**Caenorhabditis elegans Intermediate filament protein ifc-1 (ifc-1) [O45168]**

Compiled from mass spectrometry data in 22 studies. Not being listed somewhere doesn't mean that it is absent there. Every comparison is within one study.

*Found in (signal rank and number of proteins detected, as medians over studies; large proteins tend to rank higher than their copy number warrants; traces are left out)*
* gravid adult  rank 210 of 3400 (1 study)
* young adult  rank 490 of 4900 (3 studies, 140 to 700)
* intestine  rank 420 of 2100 (1 study)
* L4 larva  rank 580 of 3800 (2 studies, 440 to 720)
* whole animal  rank 1100 of 4300 (3 studies, 120 to 1100)
* whole body  rank 1300 of 5100 (5 studies, 330 to 3400)
* adult worm  rank 850 of 2100 (1 study)
* whole organism  rank 1800 of 4100 (6 studies, 1300 to 2700)

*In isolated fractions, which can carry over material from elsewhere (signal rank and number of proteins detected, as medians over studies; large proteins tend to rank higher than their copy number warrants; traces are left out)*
* whole animal, insoluble fraction  rank 300 of 3900 (1 study)
* L4 larva, mitochondria  rank 1500 of 5900 (1 study)

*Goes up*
* day 6 vs day 0, wild type — insoluble protein aggregates from Caenorhabditis elegans — 1.8-fold (n=3)
* day 15 vs day 1 of adulthood, wild type — whole adult C. elegans worms — 2.7-fold (n=4)
* 200 µg/mL silica nanoparticles vs water mock control — whole 4-day-old adult Caenorhabditis elegans EG1285 unc-47p::GFP GABAergic reporter worms — 2.1-fold (n=6)

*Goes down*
* day 5 vs day 1 of adulthood, wild type — whole adult C. elegans worms — 2.8-fold (n=4)
* daf-2(e1370) vs wild type, both at day 15 of adulthood — whole adult C. elegans worms — 1.9-fold (n=4)
* cisplatin (300 ug/ml, 6 h) vs untreated — 1-day-old adult Caenorhabditis elegans wild-type worms — 1.7-fold (n=4)

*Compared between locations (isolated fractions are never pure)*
* gonad vs intestine, single-worm tissue — Caenorhabditis elegans — quantified only in intestine, 1 worm (n=6)
* gonad vs intestine, tissue pooled from five worms — Caenorhabditis elegans — quantified only in intestine, 5 worms (n=4)
* gonad vs intestine — Caenorhabditis elegans — quantified only in intestine (n=3)